PTPRC Protein tyrosine phosphatase receptor type C in Sus scrofa [F1S5F1]

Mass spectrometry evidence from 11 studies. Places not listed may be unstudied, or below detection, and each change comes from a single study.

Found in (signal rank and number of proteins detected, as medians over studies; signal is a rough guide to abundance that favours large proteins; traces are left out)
peripheral blood mononuclear cells — #90 of 2800 (1 study)
airway leukocytes — #280 of 2400 (1 study)
proximal colon — #680 of 3500 (1 study)
lung — #990 of 6100 (1 study)
lung lower lobe — #740 of 3200 (1 study)
jejunum — #770 of 3500 (1 study)
lung upper lobe — #730 of 2900 (1 study)
lung — #1100 of 4600 (1 study)
endometrium — #1400 of 5100 (1 study)
duodenum — #1300 of 3500 (1 study)
cecum — #1400 of 3500 (1 study)
jejunum (Sus scrofa domesticus with Porcine epidemic diarrhea virus) — #840 of 1300 (1 study)
right atrium — #2200 of 5200 (1 study)
left atrium — #2300 of 5200 (1 study)
stomach fundus — #1600 of 2400 (1 study)
right ventricle — #2400 of 5000 (1 study)
left ventricle — #2700 of 5000 (1 study)
pituitary gland — #3500 of 6400 (1 study)

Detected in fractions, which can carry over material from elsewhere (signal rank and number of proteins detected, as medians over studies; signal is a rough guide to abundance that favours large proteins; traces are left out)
gastric parietal cells, tubulovesicles — #520 of 2400 (1 study)
gastric parietal cells, stimulation-associated vesicles — #700 of 2400 (1 study)